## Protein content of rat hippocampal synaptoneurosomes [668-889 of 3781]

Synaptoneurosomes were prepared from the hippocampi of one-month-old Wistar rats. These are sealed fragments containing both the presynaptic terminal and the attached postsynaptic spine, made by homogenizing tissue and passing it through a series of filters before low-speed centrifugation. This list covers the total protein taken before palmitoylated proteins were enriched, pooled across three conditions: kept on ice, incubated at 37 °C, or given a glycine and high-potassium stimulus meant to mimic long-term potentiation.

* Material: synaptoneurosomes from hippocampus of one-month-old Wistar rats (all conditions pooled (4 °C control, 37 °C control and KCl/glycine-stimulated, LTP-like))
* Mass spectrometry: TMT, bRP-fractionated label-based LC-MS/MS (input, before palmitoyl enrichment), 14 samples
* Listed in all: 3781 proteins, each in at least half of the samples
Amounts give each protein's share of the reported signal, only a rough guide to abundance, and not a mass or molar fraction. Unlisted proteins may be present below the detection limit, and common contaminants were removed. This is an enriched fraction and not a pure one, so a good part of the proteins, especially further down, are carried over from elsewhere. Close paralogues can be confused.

| rank | gene name | name | amount (%) |
| --- | --- | --- | --- |
| 668 | A0A0G2JUX5 |  | 0.037 |
| 669 | Slc2a3 | Solute carrier family 2, facilitated glucose transporter member 3 | 0.037 |
| 670 | Gnb2 | Guanine nucleotide-binding protein G(I)/G(S)/G(T) subunit beta-2 | 0.037 |
| 671 | Cyb5r1 | NADH-cytochrome b5 reductase 1 | 0.036 |
| 672 | Sh3gl1 | Endophilin-A2 | 0.036 |
| 673 | Mccc2 | Methylcrotonoyl-CoA carboxylase beta chain, mitochondrial | 0.036 |
| 674 | Atp1b3 | Sodium/potassium-transporting ATPase subunit beta-3 | 0.036 |
| 675 | Prkar2a | cAMP-dependent protein kinase type II-alpha regulatory subunit | 0.036 |
| 676 | Anxa3 | Annexin A3 | 0.036 |
| 677 | Syt7 | Synaptotagmin-7 | 0.036 |
| 678 | Uqcrfs1 | Cytochrome b-c1 complex subunit Rieske, mitochondrial | 0.036 |
| 679 | Gnas | Guanine nucleotide-binding protein G(s) subunit alpha isoforms short | 0.036 |
| 680 | Vcl | Vinculin | 0.036 |
| 681 | G6pdx | Glucose-6-phosphate 1-dehydrogenase | 0.036 |
| 682 | Stxbp5 | Syntaxin-binding protein 5 | 0.036 |
| 683 | Cdc42 | Cell division control protein 42 homolog | 0.036 |
| 684 | Arpc3 | Actin-related protein 2/3 complex subunit 3 | 0.036 |
| 685 | Tbc1d10b | TBC1 domain family, member 10b | 0.036 |
| 686 | Sfxn1 | Sideroflexin-1 | 0.036 |
| 687 | Nipsnap3b | Nipsnap homolog 3A (C. elegans) | 0.036 |
| 688 | Ppa2 | inorganic diphosphatase | 0.036 |
| 689 | Ppp1ca | Serine/threonine-protein phosphatase PP1-alpha catalytic subunit | 0.035 |
| 690 | Sptbn4 | Spectrin, beta, non-erythrocytic 4 | 0.035 |
| 691 | Ndufa8 | NADH dehydrogenase [ubiquinone] 1 alpha subcomplex subunit 8 | 0.035 |
| 692 | Fahd2a | Oxaloacetate tautomerase Fahd2a, mitochondrial | 0.035 |
| 693 | 6430548M08Rikl | RIKEN cDNA 6430548M08 gene like | 0.035 |
| 694 | Sfxn5 | Sideroflexin-5 | 0.035 |
| 695 | Fkbp1a | Peptidyl-prolyl cis-trans isomerase FKBP1A | 0.035 |
| 696 | Psmc1 | 26S proteasome regulatory subunit 4 | 0.035 |
| 697 | Ndufa12 | NADH dehydrogenase [ubiquinone] 1 alpha subcomplex subunit 12 | 0.035 |
| 698 | Hcn1 | Potassium/sodium hyperpolarization-activated cyclic nucleotide-gated channel 1 | 0.035 |
| 699 | Me2 | Malic enzyme | 0.035 |
| 700 | Ak3 | GTP:AMP phosphotransferase AK3, mitochondrial | 0.035 |
| 701 | Arpc4 |  | 0.035 |
| 702 | Uso1 | General vesicular transport factor p115 | 0.035 |
| 703 | Pip5k1c | Phosphatidylinositol 4-phosphate 5-kinase type-1 gamma | 0.035 |
| 704 | Skp1 | S-phase kinase-associated protein 1 | 0.035 |
| 705 | Grin1 | Glutamate receptor ionotropic, NMDA 1 | 0.035 |
| 706 | Gak | Cyclin-G-associated kinase | 0.035 |
| 707 | Reep5 | Receptor expression-enhancing protein 5 | 0.035 |
| 708 | Stx7 | Syntaxin-7 | 0.035 |
| 709 | Ppp3cb | Serine/threonine-protein phosphatase 2B catalytic subunit beta isoform | 0.035 |
| 710 | Aifm1 | Apoptosis-inducing factor 1, mitochondrial | 0.035 |
| 711 | Hepacam | Hepatic and glial cell adhesion molecule | 0.035 |
| 712 | Ppa1 | inorganic diphosphatase | 0.035 |
| 713 | Srgap3 | SLIT-ROBO Rho GTPase-activating protein 3 | 0.035 |
| 714 | Aldh1b1 | Aldehyde dehydrogenase X, mitochondrial | 0.034 |
| 715 | Gap43 | Neuromodulin | 0.034 |
| 716 | Arpc5 | Actin-related protein 2/3 complex subunit 5 | 0.034 |
| 717 | Stx12 | Syntaxin-12 | 0.034 |
| 718 | Efhd2 | EF-hand domain-containing protein D2 | 0.034 |
| 719 | Ogdhl | 2-oxoglutarate dehydrogenase-like, mitochondrial | 0.034 |
| 720 | Gabra1 | Gamma-aminobutyric acid receptor subunit alpha-1 | 0.034 |
| 721 | Shank2 | SH3 and multiple ankyrin repeat domains protein 2 | 0.034 |
| 722 | Nomo1 | Nodal modulator 1 | 0.034 |
| 723 | Scai | Protein SCAI | 0.034 |
| 724 | Pdhx | Dihydrolipoamide acetyltransferase component of pyruvate dehydrogenase complex | 0.034 |
| 725 | Cadm4 | Cell adhesion molecule 4 | 0.034 |
| 726 | Ggt7 | Glutathione hydrolase 7 | 0.034 |
| 727 | Etfa | Electron transfer flavoprotein subunit alpha, mitochondrial | 0.034 |
| 728 | Vcan | Versican core protein | 0.034 |
| 729 | Pcmt1 | Protein-L-isoaspartate(D-aspartate) O-methyltransferase | 0.034 |
| 730 | Cops4 | COP9 signalosome complex subunit 4 | 0.034 |
| 731 | Atad3a | ATPase family AAA domain-containing protein 3A | 0.034 |
| 732 | Cd47 | Leukocyte surface antigen CD47 | 0.033 |
| 733 | Pals2 | Protein associated with LIN7 2, MAGUK p55 family member | 0.033 |
| 734 | Npm1 | Nucleophosmin | 0.033 |
| 735 | Fyn | Tyrosine-protein kinase Fyn | 0.033 |
| 736 | Neo1 | Neogenin | 0.033 |
| 737 | Cd200 | OX-2 membrane glycoprotein | 0.033 |
| 738 | Ckap5 | Cytoskeleton-associated protein 5 | 0.033 |
| 739 | Ctsd | Cathepsin D | 0.033 |
| 740 | Cttnbp2 | Cortactin-binding protein 2 | 0.033 |
| 741 | Myh9 | Myosin-9 | 0.033 |
| 742 | Cyrib | Fam49b protein | 0.033 |
| 743 | A0A0G2K1L8 |  | 0.033 |
| 744 | Eef1a2 | Elongation factor 1-alpha 2 | 0.033 |
| 745 | Thop1 | Thimet oligopeptidase | 0.033 |
| 746 | Ppp1r9a | Neurabin-1 | 0.033 |
| 747 | Ap2s1 | AP-2 complex subunit sigma | 0.033 |
| 748 | Gnb5 | Guanine nucleotide-binding protein subunit beta-5 | 0.033 |
| 749 | Hibadh | 3-hydroxyisobutyrate dehydrogenase, mitochondrial | 0.033 |
| 750 | Eps15l1 | Epidermal growth factor receptor substrate 15-like 1 | 0.033 |
| 751 | Psma7 | Proteasome subunit alpha type-7 | 0.033 |
| 752 | Gria3 | Glutamate receptor 3 | 0.033 |
| 753 | Prdx3 | Thioredoxin-dependent peroxide reductase, mitochondrial | 0.033 |
| 754 | Dnm2 | Dynamin-2 | 0.033 |
| 755 | Sh3gl3 | Endophilin-A3 | 0.032 |
| 756 | Afdn | Afadin | 0.032 |
| 757 | Strn4 | Striatin 4 | 0.032 |
| 758 | Ckap4 | Cytoskeleton-associated protein 4 | 0.032 |
| 759 | Enah | Protein enabled homolog | 0.032 |
| 760 | Txnl1 | Thioredoxin-like protein 1 | 0.032 |
| 761 | Asrgl1 | Isoaspartyl peptidase/L-asparaginase | 0.032 |
| 762 | Cxadr | Coxsackievirus and adenovirus receptor homolog | 0.032 |
| 763 | Rpl4 | Large ribosomal subunit protein uL4 | 0.032 |
| 764 | Pacs1 | Phosphofurin acidic cluster sorting protein 1 | 0.032 |
| 765 | Prxl2a | Peroxiredoxin-like 2A | 0.032 |
| 766 | Ctnnd2 | Catenin delta 2 | 0.032 |
| 767 | Rab6b | Ras-related protein Rab-6B | 0.032 |
| 768 | Arhgef7 | Rho guanine nucleotide exchange factor 7 | 0.032 |
| 769 | Suclg2 | Succinyl-CoA ligase subunit beta | 0.032 |
| 770 | Lgi1 | Leucine-rich glioma-inactivated protein 1 | 0.032 |
| 771 | Plxnb2 | Plexin B2 | 0.032 |
| 772 | Scn2b | Sodium channel regulatory subunit beta-2 | 0.032 |
| 773 | Slk | STE20-like serine/threonine-protein kinase | 0.032 |
| 774 | Samm50 | Sorting and assembly machinery component 50 homolog | 0.032 |
| 775 | Ca1 | Carbonic anhydrase 1 | 0.032 |
| 776 | Qdpr | Dihydropteridine reductase | 0.031 |
| 777 | Macroh2a1 | Core histone macro-H2A.1 | 0.031 |
| 778 | Glrx3 | Glutaredoxin-3 | 0.031 |
| 779 | Sars1 | Serine--tRNA ligase, cytoplasmic | 0.031 |
| 780 | Fabp5 | Fatty acid-binding protein 5 | 0.031 |
| 781 | Adsl | Adenylosuccinate lyase | 0.031 |
| 782 | Nudc | Nuclear migration protein nudC | 0.031 |
| 783 | Rpl5 | Large ribosomal subunit protein uL18 | 0.031 |
| 784 | Clip1 | CAP-Gly domain-containing linker protein 1 | 0.031 |
| 785 | Kif1a | Kinesin-like protein KIF1A | 0.031 |
| 786 | Git1 | ARF GTPase-activating protein GIT1 | 0.031 |
| 787 | Rps4x | Small ribosomal subunit protein eS4 | 0.031 |
| 788 | Rgs7 | Regulator of G-protein signaling 7 | 0.031 |
| 789 | Adss | Adenylosuccinate synthetase isozyme 2 | 0.031 |
| 790 | Kif5b | Kinesin-1 heavy chain | 0.031 |
| 791 | Slc6a11 | Sodium- and chloride-dependent GABA transporter 3 | 0.031 |
| 792 | Ubr4 | E3 ubiquitin-protein ligase UBR4 | 0.031 |
| 793 | Eif5a | Eukaryotic translation initiation factor 5A-1 | 0.031 |
| 794 | Rps19 | Small ribosomal subunit protein eS19 | 0.03 |
| 795 | Hp1bp3 | Heterochromatin protein 1-binding protein 3 | 0.03 |
| 796 | Chl1 | Neural cell adhesion molecule L1-like protein | 0.03 |
| 797 | Plpp3 | Phospholipid phosphatase 3 | 0.03 |
| 798 | Ilf2 | Interleukin enhancer-binding factor 2 | 0.03 |
| 799 | Rab5c | small monomeric GTPase | 0.03 |
| 800 | Folh1 | Glutamate carboxypeptidase 2 | 0.03 |
| 801 | Hacd3 | Very-long-chain (3R)-3-hydroxyacyl-CoA dehydratase | 0.03 |
| 802 | Pls3 | Plastin-3 | 0.03 |
| 803 | Tfam | Transcription factor A, mitochondrial | 0.03 |
| 804 | Dpp3 | Dipeptidyl peptidase 3 | 0.03 |
| 805 | Erc1 | ELKS/Rab6-interacting/CAST family member 1 | 0.03 |
| 806 | Por | NADPH--cytochrome P450 reductase | 0.03 |
| 807 | Ddah2 | Putative hydrolase DDAH2 | 0.03 |
| 808 | Tollip | Toll-interacting protein | 0.03 |
| 809 | Appl1 | Adaptor protein, phosphotyrosine interacting with PH domain and leucine zipper 1 | 0.03 |
| 810 | Tpt1 | Translationally-controlled tumor protein | 0.03 |
| 811 | Dbnl | Drebrin-like protein | 0.03 |
| 812 | Dag1 | Dystroglycan 1 | 0.03 |
| 813 | Ppp2r2a | Serine/threonine-protein phosphatase 2A 55 kDa regulatory subunit B alpha isoform | 0.03 |
| 814 | Ddost | Dolichyl-diphosphooligosaccharide--protein glycosyltransferase 48 kDa subunit | 0.03 |
| 815 | Adap1 | ArfGAP with dual PH domains 1 | 0.03 |
| 816 | Ppp5c | Serine/threonine-protein phosphatase 5 | 0.03 |
| 817 | Huwe1 | HECT, UBA and WWE domain containing E3 ubiquitin protein ligase 1 | 0.03 |
| 818 | Ndufs7 |  | 0.03 |
| 819 | Ap1b1 | AP-1 complex subunit beta-1 | 0.029 |
| 820 | Psma5 | Proteasome subunit alpha type-5 | 0.029 |
| 821 | Gpd1 | Glycerol-3-phosphate dehydrogenase [NAD(+)], cytoplasmic | 0.029 |
| 822 | Tuba4a | Tubulin alpha-4A chain | 0.029 |
| 823 | Gars1 | Glycine--tRNA ligase | 0.029 |
| 824 | P11517 | Hemoglobin subunit beta-2 | 0.029 |
| 825 | Rad23b | UV excision repair protein RAD23 homolog B | 0.029 |
| 826 | Sec14l2 | SEC14-like protein 2 | 0.029 |
| 827 | Rbmx | RNA-binding motif protein, X chromosome | 0.029 |
| 828 | Srsf1 | Serine/arginine-rich splicing factor 1 | 0.029 |
| 829 | Arl8a | ADP-ribosylation factor like GTPase 8A | 0.029 |
| 830 | Eprs1 | Bifunctional glutamate/proline--tRNA ligase | 0.029 |
| 831 | Dynll2 | Dynein light chain 2, cytoplasmic | 0.029 |
| 832 | Rdx | Radixin | 0.029 |
| 833 | Glo1 | Lactoylglutathione lyase | 0.029 |
| 834 | Dnpep | Aspartyl aminopeptidase | 0.029 |
| 835 | Nucb1 | Nucleobindin-1 | 0.029 |
| 836 | Cspg5 | Chondroitin sulfate proteoglycan 5 | 0.029 |
| 837 | Cox6a1 | Cytochrome c oxidase subunit 6A1, mitochondrial | 0.029 |
| 838 | Lmnb2 | Lamin B2 | 0.028 |
| 839 | Mecp2 | Methyl-CpG-binding protein 2 | 0.028 |
| 840 | Snph | Syntaphilin | 0.028 |
| 841 | Agpat3 | 1-acylglycerol-3-phosphate O-acyltransferase 3 | 0.028 |
| 842 | Gabbr1 | Gamma-aminobutyric acid type B receptor subunit 1 | 0.028 |
| 843 | H1-5 | Histone H1.5 | 0.028 |
| 844 | Cox5a | Cytochrome c oxidase subunit 5A, mitochondrial | 0.028 |
| 845 | Hnrnpab | Heterogeneous nuclear ribonucleoprotein A/B | 0.028 |
| 846 | Slc24a2 | Sodium/potassium/calcium exchanger 2 | 0.028 |
| 847 | Daam1 | Dishevelled associated activator of morphogenesis 1 | 0.028 |
| 848 | Ndufa6 | NADH dehydrogenase [ubiquinone] 1 alpha subcomplex subunit 6 | 0.028 |
| 849 | Abhd12 | Lysophosphatidylserine lipase ABHD12 | 0.028 |
| 850 | Apoe | Apolipoprotein E | 0.028 |
| 851 | Tmem30a | Cell cycle control protein 50A | 0.028 |
| 852 | Nap1l4 | Nucleosome assembly protein 1-like 4 | 0.028 |
| 853 | Prep | Prolyl endopeptidase | 0.028 |
| 854 | Tsg101 | Tumor susceptibility gene 101 protein | 0.028 |
| 855 | Fus | Fus RNA binding protein | 0.028 |
| 856 | Ndufb9 | NADH dehydrogenase [ubiquinone] 1 beta subcomplex subunit 9 | 0.028 |
| 857 | Omg | Oligodendrocyte-myelin glycoprotein | 0.028 |
| 858 | Mcu | Calcium uniporter protein | 0.028 |
| 859 | Gyg1 | Glycogenin-1 | 0.028 |
| 860 | Mink1 | Misshapen-like kinase 1 | 0.028 |
| 861 | Gstk1 | Glutathione S-transferase kappa 1 | 0.028 |
| 862 | Rhog | Rho-related GTP-binding protein RhoG | 0.028 |
| 863 | Stam | Signal transducing adaptor molecule | 0.027 |
| 864 | Rps12 | Small ribosomal subunit protein eS12 | 0.027 |
| 865 | Acsl3 | Fatty acid CoA ligase Acsl3 | 0.027 |
| 866 | Cotl1 | Coactosin-like protein | 0.027 |
| 867 | Mmut | Methylmalonyl-CoA mutase, mitochondrial | 0.027 |
| 868 | Pak2 | Serine/threonine-protein kinase PAK 2 | 0.027 |
| 869 | Farp1 | FERM, ARHGEF and pleckstrin domain-containing protein 1 | 0.027 |
| 870 | Nectin1 | Nectin-1 | 0.027 |
| 871 | Rps17 | Small ribosomal subunit protein eS17 | 0.027 |
| 872 | Emc1 | ER membrane protein complex subunit 1 | 0.027 |
| 873 | Synpo | Synaptopodin | 0.027 |
| 874 | Alg2 | Alpha-1,3/1,6-mannosyltransferase ALG2 | 0.027 |
| 875 | Cyp46a1 | Cyp46a1 protein | 0.027 |
| 876 | Adam11 | ADAM metallopeptidase domain 11 | 0.027 |
| 877 | Arhgef2 | Rho guanine nucleotide exchange factor 2 | 0.027 |
| 878 | Eef1g | Elongation factor 1-gamma | 0.027 |
| 879 | Ndufs6 | NADH dehydrogenase [ubiquinone] iron-sulfur protein 6, mitochondrial | 0.027 |
| 880 | Trim3 | Tripartite motif-containing protein 3 | 0.027 |
| 881 | Synpr | Synaptoporin | 0.027 |
| 882 | Tbcb | Tubulin-folding cofactor B | 0.027 |
| 883 | Diras2 |  | 0.026 |
| 884 | Calb1 | Calbindin | 0.026 |
| 885 | Cltb | Clathrin light chain B | 0.026 |
| 886 | Glod4 | Glyoxalase domain-containing protein 4 | 0.026 |
| 887 | Psmb4 | Proteasome subunit beta type-4 | 0.026 |
| 888 | Cacybp | Calcyclin-binding protein | 0.026 |
| 889 | Psmd12 | 26S proteasome non-ATPase regulatory subunit 12 | 0.026 |